## Kif14, Kinesin-like protein KIF14, Mus musculus

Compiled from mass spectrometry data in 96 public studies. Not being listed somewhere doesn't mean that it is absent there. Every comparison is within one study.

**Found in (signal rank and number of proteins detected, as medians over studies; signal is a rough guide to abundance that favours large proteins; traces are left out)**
  thymus; no. 380 of 8000 (1 study)
  mini-oocytes; no. 640 of 6000 (1 study)
  T cells; no. 940 of 7400 (1 study)
  E0771 cells; no. 1100 of 6000 (1 study)
  MIN6 cells; no. 1500 of 8300 (1 study)
  full-grown oocytes; no. 1100 of 3200 (2 studies)
  MII oocytes; no. 1500 of 5200 (3 studies, 1400 to 2300)
  NIH-3T3 cells; no. 1600 of 6200 (2 studies, 850 to 2400)
  B16-F10 cells; no. 1900 of 7400 (1 study)
  ML-1 cells; no. 1900 of 7000 (1 study)
  late 2-cell embryo; no. 1700 of 5200 (2 studies, 1400 to 2000)
  4-cell embryo; no. 1400 of 3600 (2 studies, 1300 to 1600)
  late 1-cell embryo; no. 1800 of 5200 (2 studies, 1300 to 2200)
  MH22a cells; no. 2200 of 6300 (1 study)
  oocytes; no. 1500 of 2800 (6 studies, 430 to 1700)
  1-cell embryo; no. 1400 of 2500 (1 study)
  gonadal adipose tissue; no. 2400 of 6400 (1 study)
  Th2 cells; no. 3000 of 7200 (2 studies, 2600 to 3300)
  lung adenocarcinoma cells; no. 2700 of 5500 (1 study)
  tenocytes; no. 2900 of 6200 (1 study)
  BV-2 cells; no. 2900 of 6100 (2 studies, 2600 to 3100)
  retina; no. 2900 of 5800 (1 study)
  Th17 cells; no. 3100 of 6000 (1 study)
  embryonic stem cells; no. 3200 of 6300 (10 studies, middle half 2700 to 4200)
  Hepa 1-6 cells; no. 3600 of 7800 (1 study)
  frontal cortex; no. 2700 of 4200 (1 study)
  lymph node T cells; no. 3500 of 7000 (1 study)
  B cells; no. 3700 of 7500 (1 study)
  C2C12 cells; no. 3700 of 7200 (1 study)
  lung; no. 3900 of 7700 (2 studies, 2600 to 5200)
  T-cell blasts; no. 2800 of 4100 (1 study)
  cortical GFP-negative cells; no. 3100 of 4700 (1 study)
  LLC cells; no. 3400 of 5500 (1 study)
  mIMCD3 cells; no. 3400 of 5400 (1 study)
  CD8+ T cells; no. 4000 of 7700 (3 studies, 3200 to 5300)
  IMG microglial cells; no. 4200 of 7700 (2 studies, 3500 to 4900)
  blood progenitor cells; no. 4400 of 8300 (1 study)
  embryonic fibroblasts; no. 4100 of 7200 (6 studies, 2000 to 5300)
  bone marrow-derived macrophages; no. 4400 of 8000 (2 studies, 3500 to 5300)
  spleen; no. 4300 of 7500 (3 studies, 3500 to 4500)
  stomach; no. 4500 of 7700 (1 study)
  spermatocytes; no. 4300 of 7000 (1 study)
  bone marrow inflammatory monocytes; no. 4300 of 6700 (1 study)
  posterior presomitic mesoderm; no. 4700 of 7800 (1 study)
  CGR8 cells; no. 4200 of 6000 (1 study)
  N9 microglia; no. 4300 of 6300 (1 study)
  cytotoxic T cells; no. 4600 of 6800 (3 studies, 3100 to 4700)
  hepatoma cells; no. 5300 of 8600 (1 study)
  somites; no. 5100 of 7500 (1 study)
  bone marrow; no. 5100 of 7600 (2 studies, 4300 to 5900)
  colon epithelial cells; no. 5200 of 7700 (1 study)
  anterior presomitic mesoderm; no. 5200 of 7500 (1 study)

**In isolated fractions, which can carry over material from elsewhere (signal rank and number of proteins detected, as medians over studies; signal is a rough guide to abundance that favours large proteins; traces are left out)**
  4T1 cells, big extracellular vesicles; no. 51 of 620 (1 study)
  B16-F10 cells, extracellular vesicles; no. 160 of 1500 (1 study)
  B16-F1R2 cells, extracellular vesicles; no. 380 of 1500 (1 study)
  T-cell blasts, exosomes; no. 570 of 3100 (1 study)
  embryonic stem cells, mitotic chromosomes; no. 840 of 3100 (1 study)
  embryonic stem cells, chromatin; no. 1500 of 7900 (1 study)
  C2C12 cells, nucleus; no. 1400 of 5800 (1 study)

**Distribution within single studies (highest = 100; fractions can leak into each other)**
  brain 100, gonadal adipose tissue 91, lung 81, bone marrow 44, down to spleen 38
  dorsal root ganglion 100
  fractions of 4T1 cells: blebbisomes 100, motile vesicles 45, large extracellular vesicles 21, 2800 g pellet 11, down to small extracellular vesicles 8

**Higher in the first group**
  anti-CD40 + IL-4 (40 h) vs naive [B cells purified from lymph nodes of adult C57BL/6 mice]: quantified only in CD40 + IL-4 (n=3)
  anti-IgM (40 h) vs naive [B cells purified from lymph nodes of adult C57BL/6 mice]: quantified only in IgM (n=3)
  anti-IgM + anti-CD40 (40 h) vs naive [B cells purified from lymph nodes of adult C57BL/6 mice]: quantified only in IgM + CD40 (n=3)
  anti-IgM + anti-CD40 + IL-4 (40 h) vs naive [B cells purified from lymph nodes of adult C57BL/6 mice]: quantified only in IgM + CD40 + IL-4 (n=3)
  anti-IgM + IL-4 (40 h) vs naive [B cells purified from lymph nodes of adult C57BL/6 mice]: quantified only in IgM + IL-4 (n=3)
  methyl beta-cyclodextrin (6 h) vs vehicle [membrane fraction of bone marrow cells from INR leukemic mice cultured ex vivo]: 1.7x (n=3)
  T-cadherin siRNA vs control siRNA [C2C12 mouse myotubes]: 3x (n=4)
  FOXK1 overexpression vs empty vector, both activated with CD3/CD28 for 48 h [primary CD4+ T cells from mice transduced with a Foxk1 vector vs primary CD4+ T cells from mice transduced with an empty vector]: 1.6x (n=4)
  G2 and M phase vs late G1 phase [activated OT-1 CD8 T cells expanded in culture from mouse lymph nodes, fixed and sorted by cell cycle phase]: 2.2x (n=3)
  CD3/CD28 stimulation for 48 h vs not stimulated, Foxk1 knockout [CD8+ T cells from wild-type mice]: quantified only in KO 48 h (n=4)
  wild-type C. rodentium-attached cells (6 dpi) vs uninfected [EpCAM+ colonic epithelial cells sorted from distal colon of C57BL/6 mice]: 1.9x (n=3)
  CRM12 C. rodentium-attached cells (6 dpi) vs uninfected [EpCAM+ colonic epithelial cells sorted from distal colon of C57BL/6 mice]: 1.8x (n=3)
  4F mini-oocytes (day 21) vs in vivo fully grown oocytes [oocyte-like cells (mini-oocytes) induced in culture from mouse embryonic stem cells vs fully grown oocytes collected from ovaries of mice]: 2x (n=3)
  postnatal day 5 vs day 2 [oocytes isolated from mouse ovaries]: 1.9x (n=6)

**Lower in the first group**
  blastocyst vs full-grown oocyte [blastocysts from C57BL/6J female x PWK/PhJ male mice, cultured in vitro from 8-cell embryos vs full-grown oocytes of C57BL/6J female mice]: 36x (n=2)
  Compound 27 Elovl1 inhibitor (5 days) vs vehicle [cytoplasmic fraction of bone marrow cells from INR leukemic mice co-cultured with bone marrow endothelial cells]: 1.6x (n=3)
  Acly shRNA knockdown vs control [mouse C3H10T1/2 cells]: 2.3x (n=3)
  C. rodentium-attached vs non-attached cells, wild-type infection at 6 dpi [EpCAM+ colonic epithelial cells sorted from distal colon of C57BL/6 mice]: 1.6x (n=3)
  C. rodentium-attached vs non-attached cells, CRM12 infection at 6 dpi [EpCAM+ colonic epithelial cells sorted from distal colon of C57BL/6 mice]: 1.6x (n=3)
  cycloheximide (12 h) vs untreated (12 h) [cultured early preimplantation embryos of mice]: 2x (n=2)
  50 nM rapamycin (40 h) vs DMSO in Ctu1 knockout cells [mouse EPP2 pancreatic cancer cells with doxycycline-induced Cas9]: 1.7x (n=5)
  72 h vs 0 h [mouse embryonic stem cell-derived gastruloids]: 1.6x (n=3)
  120 h vs 0 h [mouse embryonic stem cell-derived gastruloids]: 1.9x (n=3)
  96 h vs 0 h [mouse embryonic stem cell-derived gastruloids]: 2.6x (n=3)
  Foxn1 overexpression vs GFP control, both in hypoxia [cultured mouse keratinocytes co-cultured with dermal fibroblasts]: 1.6x
  IgE and IL-4 vs untreated [cultured primary mouse mast cells]: 1.8x (n=4)
  IgE and IL-33 vs untreated [cultured primary mouse mast cells]: 1.7x (n=4)
  IL-4 and IL-33 vs untreated [cultured primary mouse mast cells]: 2x (n=4)
  IgE, IL-4 and IL-33 vs untreated [cultured primary mouse mast cells]: 1.8x (n=4)
  LPS vs untreated, in ROSA control knockout cells [RAW264.7-Dox-Cas9 mouse macrophage cells with Cas9 induced by doxycycline]: 2.1x (n=3)
  zygotene vs leptotene spermatocytes [sorted male germ cells from mouse testis]: 1.6x (n=3)
  4 weeks vs 1 week of age [spleen of C57BL/6J mice]: 2.5x (n=10)

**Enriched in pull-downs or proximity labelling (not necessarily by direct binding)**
  TUBA4A pull-down vs GFP alone [affinity pull-downs from cultured mouse cells]: 320x (n=8)
  TRF2 ChIP vs IgG ChIP [ChIP pull-downs of crosslinked chromatin from mouse R1E embryonic stem cells]: 2.5x (n=4)
  BirA*-LPP proximity labelling vs BirA* alone [streptavidin pull-downs of biotinylated proteins from mouse im-PSC-C2 pancreatic fibroblasts]: quantified only in LPP bait (n=3)

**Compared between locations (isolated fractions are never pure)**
  big EVs vs small EVs [Mus musculus 4T1 cells]: quantified only in big EVs (n=3)
  MoVes vs small EVs [extracellular vesicles from mouse 4T1 breast cancer cells]: 6x higher (n=3)
  MoVes vs large EVs [extracellular vesicles from mouse 4T1 breast cancer cells]: 1.8x higher (n=3)
  dorsal spinal cord vs dorsal root ganglia [Mus musculus]: quantified only in DRG (n=6)
  exosomes vs parental cell lysate [Mus musculus T-cell blasts]: 69x higher (n=3)
  exosomes vs parental cell lysate [Mus musculus T-cell blasts]: 55x higher (n=3)

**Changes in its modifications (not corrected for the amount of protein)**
  S333 phosphorylation (L0N7N1): 72 h of epiblast-like cell induction vs untreated [mouse embryonic stem cells (E14TG2a) differentiated towards epiblast-like cells]: 1.8x lower (n=4)
  S386 phosphorylation (L0N7N1): 72 h of epiblast-like cell induction vs untreated [mouse embryonic stem cells (E14TG2a) differentiated towards epiblast-like cells]: 3.2x higher (n=4)
  T380 phosphorylation (L0N7N1): 72 h of epiblast-like cell induction vs untreated [mouse embryonic stem cells (E14TG2a) differentiated towards epiblast-like cells]: 3.2x higher (n=4)